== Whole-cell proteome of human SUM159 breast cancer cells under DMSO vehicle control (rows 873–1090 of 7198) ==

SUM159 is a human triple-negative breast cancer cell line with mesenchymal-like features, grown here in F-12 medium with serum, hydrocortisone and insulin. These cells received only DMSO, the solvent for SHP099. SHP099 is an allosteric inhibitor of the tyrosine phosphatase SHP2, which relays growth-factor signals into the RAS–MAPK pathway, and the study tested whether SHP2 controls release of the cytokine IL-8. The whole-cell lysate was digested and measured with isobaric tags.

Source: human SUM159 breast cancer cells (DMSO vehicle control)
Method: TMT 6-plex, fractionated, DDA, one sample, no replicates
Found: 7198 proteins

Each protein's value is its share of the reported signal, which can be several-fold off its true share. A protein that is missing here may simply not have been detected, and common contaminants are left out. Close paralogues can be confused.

rank,gene,accession,name,abundance (%)
873,DPP3,G3V180,Dipeptidyl peptidase 3,0.027
874,SDAD1,Q9NVU7,Protein SDA1 homolog,0.027
875,PPME1,Q9Y570,Protein phosphatase methylesterase 1,0.027
876,HEXB,P07686,Beta-hexosaminidase subunit beta,0.027
877,RBM28,Q9NW13,RNA-binding protein 28,0.027
878,BOD1L1,Q8NFC6,Biorientation of chromosomes in cell division protein 1-like 1,0.027
879,ATP6V1A,P38606,V-type proton ATPase catalytic subunit A,0.027
880,PRPF40A,O75400,Pre-mRNA-processing factor 40 homolog A,0.027
881,ANXA11,P50995,Annexin A11,0.027
882,RNPEP,Q9H4A4,Aminopeptidase B,0.027
883,NSFL1C,Q9UNZ2,NSFL1 cofactor p47,0.027
884,GRSF1,Q12849,G-rich sequence factor 1,0.027
885,PXN,P49023,Paxillin,0.027
886,RAB3GAP2,Q9H2M9,Rab3 GTPase-activating protein non-catalytic subunit,0.027
887,USP5,P45974,Ubiquitin carboxyl-terminal hydrolase 5,0.027
888,KIF23,Q02241,Kinesin-like protein KIF23,0.027
889,SF3A3,Q12874,Splicing factor 3A subunit 3,0.026
890,PRPF31,Q8WWY3,U4/U6 small nuclear ribonucleoprotein Prp31,0.026
891,AP3D1,O14617,AP-3 complex subunit delta-1,0.026
892,MAP2K2,P36507,Dual specificity mitogen-activated protein kinase kinase 2,0.026
893,PFAS,O15067,Phosphoribosylformylglycinamidine synthase,0.026
894,SERPINB1,P30740,Leukocyte elastase inhibitor,0.026
895,FLOT2,E7EMK3,Flotillin-2,0.026
896,DIS3,Q9Y2L1,Exosome complex exonuclease RRP44,0.026
897,CENPE,Q02224,Centromere-associated protein E,0.026
898,GBP1,P32455,Guanylate-binding protein 1,0.026
899,CYB5R3,P00387,NADH-cytochrome b5 reductase 3,0.026
900,RPS21,P63220,Small ribosomal subunit protein eS21,0.026
901,LARP7,Q4G0J3,La-related protein 7,0.026
902,THOP1,P52888,Thimet oligopeptidase,0.026
903,LAMB1,G3XAI2,Laminin subunit beta-1,0.026
904,DDX10,Q13206,Probable ATP-dependent RNA helicase DDX10,0.026
905,SARS,Q5T5C7,"Serine--tRNA ligase, cytoplasmic",0.026
906,PUS7,Q96PZ0,Pseudouridylate synthase 7 homolog,0.026
907,PSIP1,O75475,PC4 and SFRS1-interacting protein,0.026
908,PLOD3,O60568,Multifunctional procollagen lysine hydroxylase and glycosyltransferase LH3,0.026
909,ANKRD17,O75179,Ankyrin repeat domain-containing protein 17,0.026
910,SLC25A13,Q9UJS0,"Electrogenic aspartate/glutamate antiporter SLC25A13, mitochondrial",0.026
911,YWHAB,P31946,14-3-3 protein beta/alpha,0.026
912,DIMT1,Q9UNQ2,Dimethyladenosine transferase,0.026
913,SRPRA,P08240,Signal recognition particle receptor subunit alpha,0.026
914,FHOD1,Q9Y613,FH1/FH2 domain-containing protein 1,0.026
915,CCDC124,Q96CT7,Coiled-coil domain-containing protein 124,0.026
916,MCCC2,Q9HCC0,"Methylcrotonoyl-CoA carboxylase beta chain, mitochondrial",0.026
917,MAPRE1,Q15691,Microtubule-associated protein RP/EB family member 1,0.026
918,PPIF,P30405,"Peptidyl-prolyl cis-trans isomerase F, mitochondrial",0.026
919,SPTBN2,O15020,"Spectrin beta chain, non-erythrocytic 2",0.026
920,PFKM,P08237,"ATP-dependent 6-phosphofructokinase, muscle type",0.026
921,RAD23A,P54725,UV excision repair protein RAD23 homolog A,0.026
922,DBNL,Q9UJU6,Drebrin-like protein,0.026
923,APEH,C9JIF9,Acylamino-acid-releasing enzyme,0.026
924,PACSIN2,Q9UNF0,Protein kinase C and casein kinase substrate in neurons protein 2,0.026
925,NOSIP,Q9Y314,Nitric oxide synthase-interacting protein,0.026
926,TBRG4,Q969Z0,FAST kinase domain-containing protein 4,0.026
927,FUBP3,Q96I24,Far upstream element-binding protein 3,0.026
928,SEC23A,Q15436,Protein transport protein Sec23A,0.025
929,RBM39,Q14498,RNA-binding protein 39,0.025
930,MARCKS,P29966,Myristoylated alanine-rich C-kinase substrate,0.025
931,TBCA,E5RJD8,Tubulin-specific chaperone A,0.025
932,NAA10,P41227,N-alpha-acetyltransferase 10,0.025
933,UTP18,Q9Y5J1,U3 small nucleolar RNA-associated protein 18 homolog,0.025
934,BICD2,Q8TD16,Protein bicaudal D homolog 2,0.025
935,ATXN10,Q9UBB4,Ataxin-10,0.025
936,YLPM1,P49750,YLP motif-containing protein 1,0.025
937,EXOC2,Q96KP1,Exocyst complex component 2,0.025
938,WDR36,Q8NI36,WD repeat-containing protein 36,0.025
939,CDK11B,P21127,Cyclin-dependent kinase 11B,0.025
940,CCAR1,Q8IX12,Cell division cycle and apoptosis regulator protein 1,0.025
941,SCAF11,Q99590,Protein SCAF11,0.025
942,NUP133,Q8WUM0,Nuclear pore complex protein Nup133,0.025
943,CUL1,Q13616,Cullin-1,0.025
944,BMS1,Q14692,Ribosome biogenesis protein BMS1 homolog,0.025
945,EIF2A,Q9BY44,Eukaryotic translation initiation factor 2A,0.025
946,STT3B,Q8TCJ2,Dolichyl-diphosphooligosaccharide--protein glycosyltransferase subunit STT3B,0.025
947,SEC23IP,Q9Y6Y8,SEC23-interacting protein,0.025
948,LARP4,Q71RC2,La-related protein 4,0.025
949,EPS15L1,Q9UBC2,Epidermal growth factor receptor substrate 15-like 1,0.025
950,SMU1,Q2TAY7,WD40 repeat-containing protein SMU1,0.025
951,BAG2,O95816,BAG family molecular chaperone regulator 2,0.025
952,PSMC6,A0A087X2I1,26S protease regulatory subunit 10B,0.025
953,RCC2,Q9P258,Protein RCC2,0.025
954,PMPCA,Q10713,Mitochondrial-processing peptidase subunit alpha,0.025
955,TMX1,Q9H3N1,Thioredoxin-related transmembrane protein 1,0.025
956,SLC25A6,P12236,ADP/ATP translocase 3,0.025
957,LUC7L2,Q9Y383,Putative RNA-binding protein Luc7-like 2,0.025
958,EMD,P50402,Emerin,0.025
959,HMGCS1,Q01581,"Hydroxymethylglutaryl-CoA synthase, cytoplasmic",0.025
960,RPS12,P25398,Small ribosomal subunit protein eS12,0.025
961,NOC2L,Q9Y3T9,Nucleolar complex protein 2 homolog,0.025
962,SYMPK,Q92797,Symplekin,0.025
963,TPD52L2,O43399,Tumor protein D54,0.025
964,PDAP1,Q13442,28 kDa heat- and acid-stable phosphoprotein,0.025
965,VAPB,O95292,Vesicle-associated membrane protein-associated protein B/C,0.025
966,RBBP6,Q7Z6E9,E3 ubiquitin-protein ligase RBBP6,0.025
967,CDC73,Q6P1J9,Parafibromin,0.025
968,CHMP4B,Q9H444,Charged multivesicular body protein 4b,0.025
969,GALNT2,Q10471,Polypeptide N-acetylgalactosaminyltransferase 2,0.024
970,DOCK10,Q96BY6,Dedicator of cytokinesis protein 10,0.024
971,NUP107,P57740,Nuclear pore complex protein Nup107,0.024
972,EIF4E,D6RBW1,Eukaryotic translation initiation factor 4E,0.024
973,NUP155,O75694,Nuclear pore complex protein Nup155,0.024
974,GNL2,Q13823,Nucleolar GTP-binding protein 2,0.024
975,SRSF3,P84103,Serine/arginine-rich splicing factor 3,0.024
976,ACSL4,O60488,Long-chain-fatty-acid--CoA ligase 4,0.024
977,PSMA6,G3V5Z7,Proteasome subunit alpha type,0.024
978,PHLDB2,Q86SQ0,Pleckstrin homology-like domain family B member 2,0.024
979,EDF1,O60869,Endothelial differentiation-related factor 1,0.024
980,TOMM34,Q15785,Mitochondrial import receptor subunit TOM34,0.024
981,WDR12,Q9GZL7,Ribosome biogenesis protein WDR12,0.024
982,SNX2,O60749,Sorting nexin-2,0.024
983,MCMBP,Q9BTE3,Mini-chromosome maintenance complex-binding protein,0.024
984,ERP29,P30040,Endoplasmic reticulum resident protein 29,0.024
985,OSBP,P22059,Oxysterol-binding protein 1,0.024
986,AIMP1,Q12904,Aminoacyl tRNA synthase complex-interacting multifunctional protein 1,0.024
987,PRKCA,P17252,Protein kinase C alpha type,0.024
988,PEDS1-UBE2V1,I3L0A0,HCG2044781,0.024
989,CD2AP,Q9Y5K6,CD2-associated protein,0.024
990,APRT,P07741,Adenine phosphoribosyltransferase,0.024
991,NUP88,Q99567,Nuclear pore complex protein Nup88,0.024
992,EIF2B3,Q9NR50,Translation initiation factor eIF2B subunit gamma,0.024
993,SMARCC2,F8VXC8,SWI/SNF complex subunit SMARCC2,0.024
994,BOP1,Q14137,Ribosome biogenesis protein BOP1,0.024
995,CHORDC1,Q9UHD1,Cysteine and histidine-rich domain-containing protein 1,0.024
996,RPS20,P60866,Small ribosomal subunit protein uS10,0.024
997,ARPC2,O15144,Actin-related protein 2/3 complex subunit 2,0.024
998,TFAM,Q00059,"Transcription factor A, mitochondrial",0.024
999,BUB3,O43684,Mitotic checkpoint protein BUB3,0.024
1000,MRPL11,Q9Y3B7,Large ribosomal subunit protein uL11m,0.024
1001,PSMA5,P28066,Proteasome subunit alpha type-5,0.024
1002,GIGYF2,Q6Y7W6,GRB10-interacting GYF protein 2,0.024
1003,PGAM5,Q96HS1,"Serine/threonine-protein phosphatase PGAM5, mitochondrial",0.024
1004,SLC1A5,Q15758,Neutral amino acid transporter B(0),0.024
1005,ALG5,Q9Y673,Dolichyl-phosphate beta-glucosyltransferase,0.024
1006,GPATCH4,Q5T3I0,G patch domain-containing protein 4,0.024
1007,RBM19,Q9Y4C8,Probable RNA-binding protein 19,0.024
1008,CNDP2,Q96KP4,Cytosolic non-specific dipeptidase,0.024
1009,COX4I1,P13073,"Cytochrome c oxidase subunit 4 isoform 1, mitochondrial",0.024
1010,SRPRB,Q9Y5M8,Signal recognition particle receptor subunit beta,0.024
1011,VPS4B,O75351,Vacuolar protein sorting-associated protein 4B,0.024
1012,LPP,Q93052,Lipoma-preferred partner,0.024
1013,PDCD5,O14737,Programmed cell death protein 5,0.024
1014,U2SURP,O15042,U2 snRNP-associated SURP motif-containing protein,0.024
1015,SWAP70,Q9UH65,Switch-associated protein 70,0.024
1016,SMS,P52788,Spermine synthase,0.024
1017,RBM14,Q96PK6,RNA-binding protein 14,0.024
1018,EHD2,Q9NZN4,EH domain-containing protein 2,0.024
1019,DDX50,Q9BQ39,ATP-dependent RNA helicase DDX50,0.024
1020,CSNK2A1,P68400,Casein kinase II subunit alpha,0.024
1021,RPL14,P50914,Large ribosomal subunit protein eL14,0.024
1022,DRG1,Q9Y295,Developmentally-regulated GTP-binding protein 1,0.024
1023,PLAA,Q9Y263,Phospholipase A-2-activating protein,0.024
1024,UMPS,P11172,Uridine 5'-monophosphate synthase,0.024
1025,RAB10,P61026,Ras-related protein Rab-10,0.023
1026,RRP1B,Q14684,Ribosomal RNA processing protein 1 homolog B,0.023
1027,CCDC86,Q9H6F5,Coiled-coil domain-containing protein 86,0.023
1028,DDOST,P39656,Dolichyl-diphosphooligosaccharide--protein glycosyltransferase 48 kDa subunit,0.023
1029,RNF20,Q5VTR2,E3 ubiquitin-protein ligase BRE1A,0.023
1030,COMT,P21964,Catechol O-methyltransferase,0.023
1031,ZC3H18,E7ERS3,Zinc finger CCCH domain-containing protein 18,0.023
1032,OAT,P04181,"Ornithine aminotransferase, mitochondrial",0.023
1033,ACTR1A,P61163,Alpha-centractin,0.023
1034,ARHGEF1,M0QZR4,Rho guanine nucleotide exchange factor 1,0.023
1035,IGF2R,P11717,Cation-independent mannose-6-phosphate receptor,0.023
1036,ATP6V1C1,P21283,V-type proton ATPase subunit C 1,0.023
1037,PTMS,P20962,Parathymosin,0.023
1038,IDE,P14735,Insulin-degrading enzyme,0.023
1039,ARHGAP18,Q8N392,Rho GTPase-activating protein 18,0.023
1040,LRPAP1,P30533,Alpha-2-macroglobulin receptor-associated protein,0.023
1041,TMOD3,Q9NYL9,Tropomodulin-3,0.023
1042,PAGE5,Q96GU1,P antigen family member 5,0.023
1043,HERC4,Q5GLZ8,Probable E3 ubiquitin-protein ligase HERC4,0.023
1044,H1-2,P16403,Histone H1.2,0.023
1045,TM9SF3,Q9HD45,Transmembrane 9 superfamily member 3,0.023
1046,VAPA,Q9P0L0,Vesicle-associated membrane protein-associated protein A,0.023
1047,TMEM43,Q9BTV4,Transmembrane protein 43,0.023
1048,GTF2F1,P35269,General transcription factor IIF subunit 1,0.023
1049,WASF2,Q9Y6W5,Actin-binding protein WASF2,0.023
1050,TRIP13,Q15645,Pachytene checkpoint protein 2 homolog,0.023
1051,GNPDA1,P46926,Glucosamine-6-phosphate deaminase 1,0.023
1052,SOD1,P00441,Superoxide dismutase [Cu-Zn],0.023
1053,NOC3L,Q8WTT2,Nucleolar complex protein 3 homolog,0.023
1054,SAR1A,Q9NR31,Small COPII coat GTPase SAR1A,0.023
1055,SART1,O43290,U4/U6.U5 tri-snRNP-associated protein 1,0.023
1056,ENSEMBL:ENSBTAP00000018229,ENSEMBL:ENSBTAP00000018229,(Bos taurus) 54 kDa protein,0.023
1057,PUM3,Q15397,Pumilio homolog 3,0.023
1058,NUCB1,Q02818,Nucleobindin-1,0.023
1059,SF1,Q15637,Splicing factor 1,0.023
1060,NIPSNAP2,O75323,Protein NipSnap homolog 2,0.023
1061,ARID1A,O14497,AT-rich interactive domain-containing protein 1A,0.023
1062,BRIX1,Q8TDN6,Ribosome biogenesis protein BRX1 homolog,0.023
1063,USP15,Q9Y4E8,Ubiquitin carboxyl-terminal hydrolase 15,0.023
1064,TOR1AIP1,J3KN66,Torsin-1A-interacting protein 1,0.023
1065,CMBL,Q96DG6,Carboxymethylenebutenolidase homolog,0.023
1066,TBC1D15,Q8TC07,TBC1 domain family member 15,0.023
1067,ZFR,Q96KR1,Zinc finger RNA-binding protein,0.023
1068,SNRPA,P09012,U1 small nuclear ribonucleoprotein A,0.023
1069,TSR1,Q2NL82,Pre-rRNA-processing protein TSR1 homolog,0.023
1070,FAM114A2,Q9NRY5,Protein FAM114A2,0.023
1071,WAPL,Q7Z5K2,Wings apart-like protein homolog,0.023
1072,UBE2L3,P68036,Ubiquitin-conjugating enzyme E2 L3,0.023
1073,GDA,Q9Y2T3,Guanine deaminase,0.023
1074,PRKAR2A,P13861,cAMP-dependent protein kinase type II-alpha regulatory subunit,0.023
1075,EIF4G3,A0A0U1RQK7,Eukaryotic translation initiation factor 4 gamma 3,0.022
1076,MDC1,Q14676,Mediator of DNA damage checkpoint protein 1,0.022
1077,DYNC1LI2,O43237,Cytoplasmic dynein 1 light intermediate chain 2,0.022
1078,PNP,P00491,Purine nucleoside phosphorylase,0.022
1079,TTC1,Q99614,Tetratricopeptide repeat protein 1,0.022
1080,PPP2R2A,P63151,Serine/threonine-protein phosphatase 2A 55 kDa regulatory subunit B alpha isoform,0.022
1081,POP1,Q99575,Ribonucleases P/MRP protein subunit POP1,0.022
1082,MYO1E,Q12965,Unconventional myosin-Ie,0.022
1083,SVIL,O95425,Supervillin,0.022
1084,ALYREF,E9PB61,THO complex subunit 4,0.022
1085,KPNA6,O60684,Importin subunit alpha-7,0.022
1086,G3BP2,Q9UN86,Ras GTPase-activating protein-binding protein 2,0.022
1087,NCOR2,Q9Y618,Nuclear receptor corepressor 2,0.022
1088,ALDH7A1,A0A1B0GW77,Alpha-aminoadipic semialdehyde dehydrogenase,0.022
1089,PTPN11,Q06124,Tyrosine-protein phosphatase non-receptor type 11,0.022
1090,SCRIB,A0A0G2JPP5,Protein scribble homolog,0.022